GARRE1 – Granule associated Rac and RHOG effector protein 1, Homo sapiens

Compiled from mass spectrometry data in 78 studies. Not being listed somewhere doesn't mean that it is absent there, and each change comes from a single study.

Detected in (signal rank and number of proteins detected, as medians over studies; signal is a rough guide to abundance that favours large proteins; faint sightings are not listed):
- HEK293 Flp-In cells; no. 1200 of 8400 (1 study)
- HEK293T cells (Homo sapiens with Severe acute respiratory syndrome coronavirus 2); no. 1200 of 5200 (1 study)
- Flp-In 293 cells; no. 1600 of 7700 (1 study)
- bone marrow mesenchymal stromal cells; no. 2000 of 5800 (1 study)
- synovial fibroblasts; no. 2200 of 6000 (1 study)
- iPSC-derived midbrain progenitor cells; no. 2400 of 6700 (1 study)
- embryoid bodies; no. 2100 of 4700 (1 study)
- A375 cells; no. 3200 of 8500 (2 studies, 2300 to 4000)
- D283 Med cells; no. 3500 of 9600 (1 study)
- 2-cell embryo; no. 2800 of 6100 (1 study)
- NCI-H660 cells; no. 3500 of 9500 (1 study)
- blastocyst; no. 2800 of 5800 (1 study)
- LP-1 cells; no. 3400 of 8100 (1 study)
- OPM-2 cells; no. 3700 of 8100 (1 study)
- dermal microvascular endothelial cells; no. 3300 of 6500 (1 study)
- HEK293 cells; no. 3800 of 7700 (12 studies, middle half 2700 to 4600)
- Flp-In T-REx 293 cells; no. 4000 of 8300 (1 study)
- RCC4 cells; no. 3500 of 6300 (1 study)
- A549-ACE2 cells (Homo sapiens with Severe acute respiratory syndrome-related coronavirus); no. 3400 of 5700 (1 study)
- HCT116 cells; no. 4500 of 9900 (2 studies, 2800 to 6300)
- mesenchymal stem cells; no. 3900 of 7500 (1 study)
- VCaP cells; no. 3800 of 7100 (1 study)
- HAP1 cells; no. 4000 of 7600 (1 study)
- 1321N1 cells; no. 4900 of 11000 (1 study)
- SH-SY5Y cells; no. 4200 of 8200 (2 studies, 2600 to 5900)
- A549-ACE2 cells (Homo sapiens with Severe acute respiratory syndrome coronavirus 2); no. 3600 of 5700 (1 study)
- A-498 cells; no. 4200 of 7400 (1 study)
- SaOS-2 cells; no. 4100 of 7000 (1 study)
- Huh7 cells; no. 5200 of 11000 (1 study)
- germinal vesicle oocytes; no. 3900 of 6000 (1 study)
- trophectoderm-like cells; no. 4900 of 8600 (1 study)
- T-REx-293 cells; no. 5100 of 8900 (1 study)
- LS180 cells; no. 5700 of 11000 (1 study)
- LM2 cells; no. 4600 of 7100 (1 study)
- induced pluripotent stem cells; no. 5000 of 7900 (3 studies, 1300 to 5500)
- MEL202 R625G-DEG cells; no. 5000 of 7900 (1 study)
- melanoma cells; no. 4900 of 7400 (1 study)
- mesangial cells; no. 4700 of 6800 (1 study)
- A549 cells; no. 5200 of 8200 (3 studies, 5100 to 5400)
- hTERT RPE-1 cells; no. 4900 of 7100 (1 study)
- PSN1 cells; no. 5500 of 8900 (1 study)
- embryonic stem cells; no. 5700 of 8900 (1 study)
- SK-MEL-28 cells; no. 6300 of 11000 (1 study)
- MDA-MB-468 cells; no. 6300 of 11000 (1 study)
- induced neurons; no. 5400 of 7800 (2 studies, 4100 to 6800)
- kidney tubular epithelial cells; no. 5900 of 9200 (1 study)
- SW480 cells; no. 5800 of 8800 (2 studies, 5700 to 5900)
- colorectal tumor; no. 7000 of 10000 (1 study)
- iPSC-derived cardiomyocytes; no. 7600 of 11000 (1 study)

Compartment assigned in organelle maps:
- centrosome; HEK293 cells

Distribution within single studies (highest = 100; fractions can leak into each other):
- SK-BR-3 cells 100, HCC1187 cells 65, HCC1954 cells 61, HCC1937 cells 56, down to LCC2 cells 42
- HCC1143 cells 100, MDA-MB-157 cells 67, CAL-51 cells 65, HCC38 cells 63, down to T47D cells 38
- HCC1599 cells 100, MDA-MB-468 cells 55, HCC1937 cells 54, MDA-MB-231 cells 50, down to HCC2157 cells 35

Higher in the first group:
- development group (neonates and infants) vs children and adults, in brain microvessels isolated from post-mortem human cortex: 3.7x (n=10)
- covalent PIN1 inhibitor CL41 vs DMSO, in cultured human cells: 1.5x (n=2)
- covalent PIN1 inhibitor CL71 vs DMSO, in cultured human cells: 1.5x (n=2)
- FBL knockdown vs scrambled control, 96 h, in cultured human cells: 2.4x (n=3)
- chronic heat stress 39 °C for 1 day vs 37 °C, wild type, in human HEK293T cells: 1.6x (n=3)
- chronic heat stress 39 °C for 4 days vs 37 °C, wild type, in human HEK293T cells: 1.6x (n=3)
- day 7 of neuronal induction vs undifferentiated iPSCs, in human iPSC-derived cells carrying doxycycline-inducible NGN2, cultured feeder-free: 1.7x (n=3)
- day 14 of neuronal induction vs undifferentiated iPSCs, in human iPSC-derived cells carrying doxycycline-inducible NGN2, cultured feeder-free: 1.6x (n=3)
- day 3 of neuronal differentiation vs undifferentiated iPSCs, in human KOLF2.1J iPSCs differentiated into neurons in culture: 1.5x (n=5)
- day 10 of neuronal differentiation vs undifferentiated iPSCs, in human KOLF2.1J iPSCs differentiated into neurons in culture: 1.6x (n=5)
- compound T (48 h) vs DMSO, in human PC3 cells: 1.7x (n=3)
- rosiglitazone vs DMSO (4 days), in in vitro differentiated human SGBS adipocytes: 3.3x (n=4)
- 10 µM TBBPS vs DMSO (4 days), in in vitro differentiated human SGBS adipocytes: 2.7x (n=4)
- 10 µM TCBPS vs DMSO (4 days), in in vitro differentiated human SGBS adipocytes: 2.2x (n=4)
- rosiglitazone vs DMSO (8 days), in in vitro differentiated human SGBS adipocytes: 3.6x (n=3); this study has 2 more such comparisons
- differentiated vs undifferentiated, wild type, in human SH-SY5Y neuroblastoma cells: quantified only in Diff WT (n=3)
- differentiation for 10 days vs undifferentiated, wild type, in human SH-SY5Y neuroblastoma cells: 1.6x (n=3)
- 500 nM decitabine vs untreated, in human SKOV3-IP1 ovarian cancer cells: 2.7x (n=3)

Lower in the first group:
- chronic heat stress 39 °C for 4 days vs 37 °C, Hsp90β knockout, in human HEK293T cells: 1.7x (n=3)
- day 17 of differentiation vs day 0 iPSCs, in human Ff-I01 iPSCs differentiated into hepatocyte-like cells in 2D culture: 1.7x (n=2)
- classical Hodgkin lymphoma cells vs small lymphocytic lymphoma cells, in laser-microdissected cells from FFPE lymph node tissue of a patient with composite lymphoma: 2.1x (n=4, technical repeats)
- radioresistant vs parental (radiosensitive), in human MDA-MB-231 triple-negative breast cancer cells: 2.2x (n=3)
- sotorasib (3 days) vs DMSO, in human pancreatic ductal adenocarcinoma cells: 1.6x (n=3)
- SW620 vs SW480 cells, in human SW620 colorectal adenocarcinoma cells vs human SW480 colorectal adenocarcinoma cells: 1.5x (n=3)

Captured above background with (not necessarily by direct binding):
- PIH1D1 BioID vs EGFP BioID, with FBS, in streptavidin pull-downs of BioID-labelled proteins from human Flp-In T-REx 293 cells: 2.2x (n=3)
- PIH1D1 BioID vs EGFP BioID, starvation, in streptavidin pull-downs of BioID-labelled proteins from human Flp-In T-REx 293 cells: 2.2x (n=3)
- RNA2.7 sense probe vs antisense probe, in lncRNA RAP-MS pull-downs from human foreskin fibroblasts lytically infected with HCMV Toledo: quantified only in RNA2.7 sense (n=2)
- GFP-FIP200 pull-down vs GFP alone, complete medium, in GFP-Trap pull-downs from doxycycline-induced human Flp-In T-REx 293 cells: 7.4x (n=3)
- GFP-FIP200 pull-down vs GFP alone, EBSS starvation for 2 h, in GFP-Trap pull-downs from doxycycline-induced human Flp-In T-REx 293 cells: 9.7x (n=3)
- P44L HA-N-MYC pull-down vs control pull-down, in anti-HA pull-downs from human HEK293 cells: quantified only in P44L N-MYC (n=2)
- BioID-Myc-EYA4 pull-down vs BioID-Myc alone, in streptavidin pull-downs of biotinylated proteins from human HEK293T cells expressing BioID-Myc constructs: 3x (n=4)
- APEX2-CCNF biotinylation with biotin-phenol vs without biotin-phenol, in streptavidin pull-downs from human SH-SY5Y cells stably expressing myc-APEX2-CCNF: quantified only in with biotin-phenol (n=3)
- MX2-TurboID fusion vs TurboID released from MX2 (T2A control), no interferon, in streptavidin pull-downs of biotinylated proteins from human U87-MG cells expressing doxycycline-induced MX2 constructs with TurboID: 6.7x (n=4)
- MX2-TurboID fusion vs TurboID released from MX2 (T2A control), both infected with HSV-1, in streptavidin pull-downs of biotinylated proteins from human U87-MG cells expressing doxycycline-induced MX2 constructs with TurboID: 5.2x (n=4)

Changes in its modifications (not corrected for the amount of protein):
- S129 phosphorylation (O15063): 10% serum (10 min) vs untreated, in human cardiac myocytes (HCM) in culture: 2.1x higher (n=4)
- S723 phosphorylation (O15063): 30 min anti-IgM stimulation vs unstimulated, both with DMSO solvent, in human BL-2 Burkitt lymphoma cells: 1.4x higher (n=2)
- S946 phosphorylation (O15063): cisplatin for 24 h vs untreated, V5 control cells, in human OVCAR5 ovarian cancer cells: quantified only in V5 cisplatin 24h (n=4)